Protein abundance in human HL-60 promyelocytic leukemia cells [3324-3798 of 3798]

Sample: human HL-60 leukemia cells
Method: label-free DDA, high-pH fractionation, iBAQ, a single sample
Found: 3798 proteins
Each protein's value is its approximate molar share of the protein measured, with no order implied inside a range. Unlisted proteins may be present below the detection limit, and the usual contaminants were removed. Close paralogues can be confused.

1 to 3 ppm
Alpha- and gamma-adaptin-binding protein p34 (AAGAB)
AP2-associated protein kinase 1 (AAK1)
Cytoplasmic aconitate hydratase (ACO1)
Disintegrin and metalloproteinase domain-containing protein 17 (ADAM17)
ATPase family gene 2 protein homolog A (AFG2A)
Protein argonaute-1 (AGO1/AGO4)
A-kinase anchor protein 13 (AKAP13)
Nucleic acid dioxygenase ALKBH1 (ALKBH1)
Ankyrin repeat domain-containing protein 16 (ANKRD16)
Ankyrin repeat domain-containing protein 27 (ANKRD27)
Rho GTPase-activating protein 18 (ARHGAP18)
ASNSD1 upstream open reading frame protein (ASDURF/ASNSD1)
ATPase family AAA domain-containing protein 2B (ATAD2B)
Bromodomain adjacent to zinc finger domain protein 2A (BAZ2A)
Protein BRICK1 (BRK1)
Caspase-10 (CASP10)
Caspase-6 (CASP6)
Coiled-coil and C2 domain-containing protein 1B (CC2D1B)
Cell division cycle 7-related protein kinase (CDC7)
Mitochondrial tRNA methylthiotransferase CDK5RAP1 (CDK5RAP1)
Centrosomal protein of 135 kDa (CEP135)
Centrosomal protein of 170 kDa (CEP170)
Chromodomain-helicase-DNA-binding protein 1 (CHD1)
Adapter molecule crk (CRK)
Cryptochrome-2 (CRY2)
Cystathionine gamma-lyase (CTH)
Catenin alpha-1 (CTNNA1)
DDB1- and CUL4-associated factor 12 (DCAF12)
Phospholipase DDHD1 (DDHD1)
DENN domain-containing protein 4B (DENND4B)
DIS3-like exonuclease 2 (DIS3L2)
Disks large-associated protein 4 (DLGAP4)
DmX-like protein 1 (DMXL1)
DNA replication ATP-dependent helicase/nuclease DNA2 (DNA2)
Deoxynucleotidyltransferase terminal-interacting protein 2 (DNTTIP2)
Dedicator of cytokinesis protein 9 (DOCK9)
Dysferlin (DYSF)
Endonuclease/exonuclease/phosphatase family domain-containing protein 1 (EEPD1)
eIF-2-alpha kinase GCN2 (EIF2AK4)
Band 4.1-like protein 2 (EPB41L2)
DNA excision repair protein ERCC-6 (ERCC6)
ETS domain-containing transcription factor ERF (ERF)
Endoplasmic reticulum lectin 1 (ERLEC1)
Protein FAM117A (FAM117A)
FAST kinase domain-containing protein 5, mitochondrial (FASTKD5)
Ferrochelatase, mitochondrial (FECH)
Endothelial transcription factor GATA-2 (GATA2/GATA5/GATA4/…)
Glutamate--cysteine ligase catalytic subunit (GCLC)
DNA replication complex GINS protein SLD5 (GINS4)
Golgi apparatus protein 1 (GLG1)
G patch domain-containing protein 1 (GPATCH1)
Glycerol-3-phosphate dehydrogenase 1-like protein (GPD1L)
Alanine aminotransferase 2 (GPT2)
Genetic suppressor element 1 (GSE1)
Glutathione S-transferase C-terminal domain-containing protein (GSTCD)
5-taurinomethyluridine-[tRNA] synthase subunit GTPB3, mitochondrial (GTPBP3)
Haloacid dehalogenase-like hydrolase domain-containing protein 3 (HDHD3)
Helicase-like transcription factor (HLTF)
Huntingtin (HTT)
Integrator complex subunit 8 (INTS8)
Probable E3 ubiquitin-protein ligase IRF2BPL (IRF2BPL)
Integrin beta-7 (ITGB7)
2-oxoglutarate and iron-dependent oxygenase JMJD4 (JMJD4)
Jerky protein homolog-like (JRKL)
Lysine-specific demethylase 5B (KDM5B)
Kinase D-interacting substrate of 220 kDa (KIDINS220)
Kinesin-like protein KIF13B (KIF13B)
Kinesin-like protein KIF14 (KIF14)
Kinesin-like protein KIF18B (KIF18B)
Kinesin-like protein KIF21B (KIF21B)
Kinesin-like protein KIF23 (KIF23)
Krueppel-like factor 13 (KLF13)
Outer kinetochore KNL1 complex subunit KNL1 (KNL1)
Keratin, type I cytoskeletal 19 (KRT19)
Lon protease homolog 2, peroxisomal (LONP2)
Phosphatidate phosphatase LPIN1 (LPIN1)
Ligand-dependent nuclear receptor-interacting factor 1 (LRIF1)
Leucine-zipper-like transcriptional regulator 1 (LZTR1)
Mitogen-activated protein kinase kinase kinase 1 (MAP3K1)
Mitogen-activated protein kinase kinase kinase 20 (MAP3K20)
Mitogen-activated protein kinase kinase kinase kinase 1 (MAP4K1)
Mitogen-activated protein kinase kinase kinase kinase 5 (MAP4K5)
Mitogen-activated protein kinase 3 (MAPK3)
Methylcrotonoyl-CoA carboxylase subunit alpha, mitochondrial (MCCC1)
N(6)-adenosine-methyltransferase non-catalytic subunit METTL14 (METTL14)
[F-actin]-monooxygenase MICAL2 (MICAL2)
Muskelin (MKLN1)
Protein MON2 homolog (MON2)
Motile sperm domain-containing protein 3 (MOSPD3)
Helicase MOV-10 (MOV10)
Metastasis-associated protein MTA3 (MTA3)
Metal-response element-binding transcription factor 2 (MTF2)
Myotubularin-related protein 10 (MTMR10)
Methionine synthase reductase (MTRR)
Structure-specific endonuclease subunit MUS81 (MUS81)
E3 ubiquitin-protein ligase MYCBP2 (MYCBP2)
Myosin-10 (MYH10)
Unconventional myosin-IXb (MYO9B)
N-alpha-acetyltransferase 16, NatA auxiliary subunit (NAA16)
Nucleus accumbens-associated protein 1 (NACC1)
Nuclear receptor corepressor 2 (NCOR2)
E3 ubiquitin-protein ligase NEDD4 (NEDD4)
NF-kappa-B-activating protein (NKAP)
Outer dense fiber protein 2 (ODF2)
Protein O-GlcNAcase (OGA)
Oxysterol-binding protein-related protein 11 (OSBPL11)
Propionyl-CoA carboxylase alpha chain, mitochondrial (PCCA)
Pericentrin (PCNT)
cGMP-inhibited 3',5'-cyclic phosphodiesterase 3B (PDE3B)
Myomegalin (PDE4DIP)
Phosphatase and actin regulator 4 (PHACTR4)
Phosphatidylinositol 4,5-bisphosphate 3-kinase catalytic subunit alpha isoform (PIK3CA)
1-phosphatidylinositol 3-phosphate 5-kinase (PIKFYVE)
Phospholipase D1 (PLD1)
Pleckstrin homology domain-containing family A member 2 (PLEKHA2)
POC1 centriolar protein homolog A (POC1A)
Protein arginine N-methyltransferase 9 (PRMT9)
PH and SEC7 domain-containing protein 4 (PSD4)
Glutamine and serine-rich protein 1 (QSER1)
Rab9 effector protein with kelch motifs (RABEPK)
DNA repair protein RAD51 homolog 1 (RAD51)
DNA repair and recombination protein RAD54-like (RAD54L)
Helicase ARIP4 (RAD54L2)
RNA-binding protein 45 (RBM45)
ATP-dependent DNA helicase Q4 (RECQL4)
ATP-dependent DNA helicase Q5 (RECQL5)
Rapamycin-insensitive companion of mTOR (RICTOR)
Regulator of telomere elongation helicase 1 (RTEL1)
Sterile alpha motif domain-containing protein 1 (SAMD1)
Myotubularin-related protein 5 (SBF1)
Sterol regulatory element-binding protein cleavage-activating protein (SCAP)
Protein-associating with the carboxyl-terminal domain of ezrin (SCYL3)
Histone-lysine N-methyltransferase SETDB1 (SETDB1)
E3 ubiquitin-protein ligase SHPRH (SHPRH)
Mitochondrial ornithine transporter 1 (SLC25A15)
Solute carrier family 38 member 10 (SLC38A10)
SWI/SNF-related matrix-associated actin-dependent regulator of chromatin subfamily D member 1 (SMARCD1)
Sorting nexin (SNX9)
Son of sevenless homolog 1 (SOS1)
Spermatogenesis-associated serine-rich protein 2 (SPATS2)
Cytospin-A (SPECC1L)
Signal transducing adapter molecule 1 (STAM)
Signal transducer and activator of transcription 5B (STAT5B)
Serine/threonine-protein kinase 3 (STK3)
Synaptojanin-1 (SYNJ1)
Synergin gamma (SYNRG)
Transcriptional adapter 3 (TADA3)
tRNA (guanosine(18)-2'-O)-methyltransferase TARBP1 (TARBP1)
TBC1 domain family member 22A (TBC1D22A)
TBC1 domain family member 23 (TBC1D23)
Nucleolysin TIAR (TIAL1)
Serine/threonine-protein kinase tousled-like 2 (TLK2)
Toll-like receptor 2 (TLR2)
TRAF2 and NCK-interacting protein kinase (TNIK)
182 kDa tankyrase-1-binding protein (TNKS1BP1)
tRNA (guanine(37)-N(1))-methyltransferase (TRMT5)
Gamma-tubulin complex component 6 (TUBGCP6)
Twinfilin-1 (TWF1)
Non-receptor tyrosine-protein kinase TYK2 (TYK2)
Ubinuclein-1 (UBN1)
E3 ubiquitin-protein ligase UBR2 (UBR2)
Up-regulator of cell proliferation (URGCP)
Ubiquitin carboxyl-terminal hydrolase 22 (USP22/USP27X)
Ubiquitin carboxyl-terminal hydrolase 38 (USP38)
WASH complex subunit 4 (WASHC4)
GATOR2 complex protein WDR24 (WDR24)
Winged helix repair factor 1 (WHR1)
Serine/threonine-protein kinase WNK1 (WNK1)
WD repeat-containing protein WRAP73 (WRAP73)
YTH domain-containing protein 1 (YTHDC1)
Zinc finger and BTB domain-containing protein 21 (ZBTB21)
Zinc finger and BTB domain-containing protein 9 (ZBTB9)
Palmitoyltransferase ZDHHC20 (ZDHHC20)
Zinc finger MYM-type protein 1 (ZMYM1)
Zinc finger protein 385A (ZNF385A)
Zinc finger protein 8 (ZNF8)

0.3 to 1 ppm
Protein AAR2 homolog (AAR2)
Multidrug resistance-associated protein 1 (ABCC1)
AF4/FMR2 family member 4 (AFF4)
Protein argonaute-3 (AGO3)
Neuroblast differentiation-associated protein AHNAK (AHNAK)
A-kinase anchor protein 11 (AKAP11)
Serine/threonine-protein phosphatase 6 regulatory ankyrin repeat subunit B (ANKRD44)
Ankyrin repeat and SAM domain-containing protein 1A (ANKS1A)
DNA dC->dU-editing enzyme APOBEC-3C (APOBEC3C/APOBEC3F/APOBEC3D)
Rho GTPase-activating protein 26 (ARHGAP26)
Abnormal spindle-like microcephaly-associated protein (ASPM)
Autophagy-related protein 2 homolog A (ATG2A)
Autophagy-related protein 2 homolog B (ATG2B)
Serine-protein kinase ATM (ATM)
Ataxin-2 (ATXN2)
B-cell scaffold protein with ankyrin repeats (BANK1)
Breakpoint cluster region protein (BCR)
Dual E2 ubiquitin-conjugating enzyme/E3 ubiquitin-protein ligase BIRC6 (BIRC6)
Bridge-like lipid transfer protein family member 2 (BLTP2)
Bromodomain-containing protein 3 (BRD3)
Bromodomain-containing protein 8 (BRD8)
Fanconi anemia group J protein (BRIP1)
Mitotic checkpoint serine/threonine-protein kinase BUB1 (BUB1)
UPF0462 protein C4orf33 (C4orf33)
Calcineurin-binding protein cabin-1 (CABIN1)
Calpain-15 (CAPN15)
Calpain-7 (CAPN7)
Coiled-coil domain-containing protein 174 (CCDC174)
Coiled-coil domain-containing protein 93 (CCDC93)
Cyclin-L2 (CCNL2)
Chromatin remodeling regulator CECR2 (CECR2)
Centromere-associated protein E (CENPE)
Centrosomal protein of 131 kDa (CEP131)
Centrosome-associated protein CEP250 (CEP250)
Chromodomain-helicase-DNA-binding protein 7 (CHD7)
Chromosome transmission fidelity protein 18 homolog (CHTF18)
Dual specificity protein kinase CLK3 (CLK3)
N-acylneuraminate cytidylyltransferase (CMAS)
C-Maf-inducing protein (CMIP)
2',3'-cyclic-nucleotide 3'-phosphodiesterase (CNP)
Conserved oligomeric Golgi complex subunit 8 (COG8)
Carnitine O-acetyltransferase (CRAT)
Catenin delta-1 (CTNND1)
Diacylglycerol kinase alpha (DGKA)
ATP-dependent RNA helicase DHX29 (DHX29)
Putative ATP-dependent RNA helicase DHX57 (DHX57)
Protein diaphanous homolog 3 (DIAPH3)
Dedicator of cytokinesis protein 11 (DOCK11)
Dual serine/threonine and tyrosine protein kinase (DSTYK)
RNA/RNP complex-1-interacting phosphatase (DUSP11)
Transcription factor E4F1 (E4F1)
ER degradation-enhancing alpha-mannosidase-like protein 2 (EDEM2)
Erythroid differentiation-related factor 1 (EDRF1)
Eukaryotic elongation factor 2 kinase (EEF2K)
EF-hand calcium-binding domain-containing protein 14 (EFCAB14)
Elongation factor-like GTPase 1 (EFL1)
EH domain-binding protein 1-like protein 1 (EHBP1L1)
Eukaryotic translation initiation factor 4E transporter (EIF4ENIF1)
Eukaryotic translation initiation factor 4 gamma 3 (EIF4G3)
Endoplasmic reticulum aminopeptidase 2 (ERAP2)
Erbin (ERBIN)
Separin (ESPL1)
Splicing factor ESS-2 homolog (ESS2)
ETS translocation variant 3 (ETV3)
Fanconi anemia core complex-associated protein 100 (FAAP100)
Fatty acid desaturase 3 (FADS3)
Protein FAM193A (FAM193A)
Protein FAM83D (FAM83D)
Fanconi anemia group D2 protein (FANCD2)
E3 ubiquitin-protein ligase FANCL (FANCL)
Fibrillin-2 (FBN2)
Fibrosin like 1 (FBRSL1)
F-box only protein 11 (FBXO11)
F-box only protein 30 (FBXO30)
F-BAR and double SH3 domains protein 2 (FCHSD2)
Tyrosine-protein kinase Fes/Fps (FES)
Fidgetin-like protein 1 (FIGNL1)
Peptidyl-prolyl cis-trans isomerase FKBP7 (FKBP7)
RNA-binding protein FXR2 (FXR2)
FYN-binding protein 1 (FYB1)
Glycerophosphocholine phosphodiesterase GPCPD1 (GPCPD1)
Growth factor receptor-bound protein 10 (GRB10)
Holocytochrome c-type synthase (HCCS)
DNA helicase B (HELB)
Probable helicase with zinc finger domain (HELZ)
Probable E3 ubiquitin-protein ligase HERC1 (HERC1)
E3 ubiquitin-protein ligase HERC2 (HERC2)
Inner centromere protein (INCENP)
Phosphatidylinositol 3,4,5-trisphosphate 5-phosphatase 2 (INPPL1)
Integrin alpha-X (ITGAX)
Tyrosine-protein kinase JAK2 (JAK2)
Probable JmjC domain-containing histone demethylation protein 2C (JMJD1C)
Kelch repeat and BTB domain-containing protein 8 (KBTBD8)
E3 ubiquitin-protein ligase KCMF1 (KCMF1)
Lysine-specific demethylase 3A (KDM3A)
Lysine-specific demethylase 5A (KDM5A)
Lysine-specific demethylase 7A (KDM7A)
Protein KHNYN (KHNYN)
KIAA0415 gene product (KIAA0415)
Centrosomal protein kizuna (KIZ)
LIM domain-containing protein 1 (LIMD1)
Lethal(2) giant larvae protein homolog 1 (LLGL1)
Lipopolysaccharide-responsive and beige-like anchor protein (LRBA)
Volume-regulated anion channel subunit LRRC8C (LRRC8C)
E3 ubiquitin-protein ligase listerin (LTN1)
Macoilin (MACO1)
Mastermind-like protein 1 (MAML1)
Microtubule-associated protein 1B (MAP1B)
Mitogen-activated protein kinase kinase kinase 21 (MAP3K21)
Mitogen-activated protein kinase kinase kinase kinase 4 (MAP4K4)
MAP7 domain-containing protein 3 (MAP7D3)
MAP/microtubule affinity-regulating kinase 3 (MARK3)
Mediator of RNA polymerase II transcription subunit 1 (MED1)
Mediator of RNA polymerase II transcription subunit 12 (MED12)
Mitofusin-1 (MFN1)
MAX gene-associated protein (MGA)
E3 ubiquitin-protein ligase MIB1 (MIB1)
[F-actin]-monooxygenase MICAL3 (MICAL3)
MICAL-like protein 1 (MICALL1)
ATPase MORC2 (MORC2)
C-type mannose receptor 2 (MRC2)
Mdm2-binding protein (MTBP)
Unconventional myosin-XVIIIa (MYO18A)
NEDD4-binding protein 1 (N4BP1)
ATP-dependent (S)-NAD(P)H-hydrate dehydratase (NAXD)
Nck-associated protein 1 (NCKAP1)
Nuclear receptor coactivator 2 (NCOA2)
Nuclear receptor coactivator 3 (NCOA3)
Nuclear receptor coactivator 7 (NCOA7)
Nuclear factor NF-kappa-B p100 subunit (NFKB2)
Transcriptional repressor NF-X1 (NFX1)
Protein Niban 2 (NIBAN2)
Ninein (NIN)
NK-tumor recognition protein (NKTR)
Neurogenic locus notch homolog protein 1 (NOTCH1)
NAD(P)H dehydrogenase [quinone] 1 (NQO1)
Histone-lysine N-methyltransferase NSD2 (NSD2)
Histone-lysine N-methyltransferase NSD3 (NSD3)
Protein FAN (NSMAF)
Centriole and centriolar satellite protein OFD1 (OFD1)
Phosphofurin acidic cluster sorting protein 1 (PACS1)
Protein-arginine deiminase type-4 (PADI4)
Partitioning defective 3 homolog (PARD3)
Protein polybromo-1 (PBRM1)
Pyruvate carboxylase, mitochondrial (PC)
Pre-mRNA cleavage complex 2 protein Pcf11 (PCF11)
PDZ and LIM domain protein 2 (PDLIM2)
Glucose 1,6-bisphosphate synthase (PGM2L1)
PHD finger protein 3 (PHF3)
Piezo-type mechanosensitive ion channel component 1 (PIEZO1)
Phosphatidylinositol 4-phosphate 3-kinase C2 domain-containing subunit alpha (PIK3C2A)
Inactive phospholipase C-like protein 2 (PLCL2)
Serine/threonine-protein phosphatase 2A 55 kDa regulatory subunit B delta isoform (PPP2R2D)
Serine/threonine-protein kinase D2 (PRKD2)
Pumilio homolog 2 (PUM2)
E3 ubiquitin-protein ligase RAD18 (RAD18)
E3 ubiquitin-protein ligase RBBP6 (RBBP6)
Retinoblastoma-like protein 2 (RBL2)
Chaperone Ric-8A (RIC8A)
Ribosomal oxygenase 1 (RIOX1)
E3 ubiquitin-protein ligase RNF123 (RNF123)
E3 ubiquitin-protein ligase RNF213 (RNF213)
E3 ubiquitin-protein ligase RNF25 (RNF25)
mRNA cap guanine-N(7) methyltransferase (RNMT)
Rho-associated protein kinase 2 (ROCK2)
Ribosomal protein S6 kinase alpha-4 (RPS6KA4)
Ras-responsive element-binding protein 1 (RREB1)
Rotatin (RTTN)
Sacsin (SACS)
Sodium channel and clathrin linker 1 (SCLT1)
Sex comb on midleg-like protein 2 (SCML2)
SEC14-like protein 1 (SEC14L1)
Protein adenylyltransferase SelO, mitochondrial (SELENOO)
Protein SET (SET/SETSIP)
Probable helicase senataxin (SETX)
Serine/threonine-protein kinase SIK3 (SIK3)
SLAIN motif-containing protein 2 (SLAIN2)
Sarcolemmal membrane-associated protein (SLMAP)
SWI/SNF-related matrix-associated actin-dependent regulator of chromatin subfamily A containing DEAD/H box 1 (SMARCAD1)
Synaptosomal-associated protein 47 (SNAP47)
Cytospin-B (SPECC1)
Helicase SRCAP (SRCAP)
Sterol regulatory element-binding protein 2 (SREBF2)
SLIT-ROBO Rho GTPase-activating protein 2 (SRGAP2)
Signal transducer and activator of transcription 2 (STAT2)
Serine/threonine-protein kinase 35 (STK35/PDIK1L)
Supervillin (SVIL)
Switch-associated protein 70 (SWAP70)
Transcription initiation factor TFIID subunit 1 (TAF1/TAF1L)
Transcription initiation factor TFIID subunit 2 (TAF2)
Threonine--tRNA ligase 2, cytoplasmic (TARS3)
TBC1 domain family member 22B (TBC1D22B)
TBC1 domain family member 4 (TBC1D4)
Transcription factor 20 (TCF20)
Talin-2 (TLN2)
Transmembrane protein 131 (TMEM131)
TATA element modulatory factor (TMF1)
Trinucleotide repeat-containing gene 6B protein (TNRC6B)
Trafficking protein particle complex subunit 9 (TRAPPC9)
Transcription intermediary factor 1-alpha (TRIM24)
Thyroid receptor-interacting protein 11 (TRIP11)
Tuberin (TSC2)
Tetratricopeptide repeat protein 14 (TTC14)
Transcription termination factor 2 (TTF2)
Ubinuclein-2 (UBN2)
E3 ubiquitin-protein ligase UBR3 (UBR3)
Ceramide glucosyltransferase (UGCG)
Serine/threonine-protein kinase ULK1 (ULK1)
RING finger protein unkempt homolog (UNK)
Ubiquitin carboxyl-terminal hydrolase 34 (USP34)
Ubiquitin carboxyl-terminal hydrolase 42 (USP42)
Ubiquitin carboxyl-terminal hydrolase 48 (USP48)
Intermembrane lipid transfer protein VPS13A (VPS13A)
Vacuolar protein sorting-associated protein 8 homolog (VPS8)
WASH complex subunit 5 (WASHC5)
WD repeat-containing protein 11 (WDR11)
WD repeat-containing protein 81 (WDR81)
Wilms tumor protein (WT1)
DNA repair protein XRCC3 (XRCC3)
YLP motif-containing protein 1 (YLPM1)
Zinc finger and BTB domain-containing protein 48 (ZBTB48)
Zinc finger CCCH domain-containing protein 7A (ZC3H7A)
Zinc finger protein ZFPM2 (ZFPM2)
Zinc finger FYVE domain-containing protein 16 (ZFYVE16)
Zinc finger MYM-type protein 3 (ZMYM3)
Zinc finger protein 106 (ZNF106)
Zinc finger protein 142 (ZNF142)
Zinc finger protein 202 (ZNF202)
Zinc finger protein 217 (ZNF217)
Zinc finger protein 526 (ZNF526)
Zinc finger protein 644 (ZNF644)
Protein zyg-11 homolog B (ZYG11B)

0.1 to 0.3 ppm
Cytosolic carboxypeptidase 1 (AGTPBP1)
Activating molecule in BECN1-regulated autophagy protein 1 (AMBRA1)
Ankyrin repeat domain-containing protein 50 (ANKRD50)
tRNA endonuclease ANKZF1 (ANKZF1)
Adenomatous polyposis coli protein (APC)
Rho GTPase-activating protein 35 (ARHGAP35)
AT-rich interactive domain-containing protein 1B (ARID1B)
BCL-6 corepressor (BCOR)
Centromere protein C (CENPC)
Centrosomal protein of 192 kDa (CEP192)
Citron Rho-interacting kinase (CIT)
Very large A-kinase anchor protein (CRYBG3)
Short-chain dehydrogenase/reductase 3 (DHRS3)
Protein ECT2 (ECT2)
Enhancer of polycomb homolog 1 (EPC1/ASXL2)
Epiplakin (EPPK1)
EVI5-like protein (EVI5L)
Formin-binding protein 4 (FNBP4)
Intraflagellar transport protein 81 homolog (IFT81)
Chromatin-remodeling ATPase INO80 (INO80)
Inositol 1,4,5-trisphosphate-gated calcium channel ITPR2 (ITPR2)
Intersectin-2 (ITSN2)
Lysine-specific demethylase 4A (KDM4A)
Histone-lysine N-methyltransferase 2A (KMT2A)
Histone-lysine N-methyltransferase 2B (KMT2B)
Histone-lysine N-methyltransferase 2C (KMT2C)
Lethal(3)malignant brain tumor-like protein 3 (L3MBTL3)
Serine/threonine-protein kinase LATS1 (LATS1)
MAP kinase-activating death domain protein (MADD)
Serine/threonine-protein kinase greatwall (MASTL)
Myosin phosphatase Rho-interacting protein (MPRIP)
Myotubularin-related protein 12 (MTMR12)
Mitochondrial nucleoid-associated protein 1 (MTNAP1)
Unconventional myosin-XIX (MYO19)
Neurofibromin (NF1)
Nucleolar protein 10 (NOL10)
Nuclear exosome regulator NRDE2 (NRDE2)
Obscurin (OBSCN)
Phosphorylase b kinase regulatory subunit alpha, liver isoform (PHKA2)
Plexin-A1 (PLXNA1)
DNA-directed RNA polymerase II subunit RPB1 (POLR2A)
Proteasome activator complex subunit 4 (PSME4)
Protein prenyltransferase alpha subunit repeat-containing protein 1 (PTAR1)
Rab11 family-interacting protein 1 (RAB11FIP1)
Ras-related protein Rab-1B (RAB1B/RAB1C)
Myotubularin-related protein 13 (SBF2)
Serine/threonine-protein kinase SMG1 (SMG1)
Msx2-interacting protein (SPEN)
Spectrin beta chain, erythrocytic (SPTB)
SUN domain-containing protein 1 (SUN1)
Protein TASOR 2 (TASOR2)
Treslin (TICRR)
Trinucleotide repeat-containing gene 18 protein (TNRC18)
Short transient receptor potential channel 4-associated protein (TRPC4AP)
Vezatin (VEZT)
Intermembrane lipid transfer protein VPS13C (VPS13C)
Vacuolar protein sorting-associated protein 16 homolog (VPS16)
Zinc finger FYVE domain-containing protein 26 (ZFYVE26)
Zinc finger protein 318 (ZNF318)
NFX1-type zinc finger-containing protein 1 (ZNFX1)

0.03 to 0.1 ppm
Activity-dependent neuroprotector homeobox protein (ADNP)
Centrosome-associated protein 350 (CEP350)
Probable E3 ubiquitin-protein ligase HECTD4 (HECTD4)
Histone-lysine N-methyltransferase 2D (KMT2D)
Nuclear receptor corepressor 1 (NCOR1)
Intermembrane lipid transfer protein VPS13D (VPS13D)
Zinc finger protein 592 (ZNF592)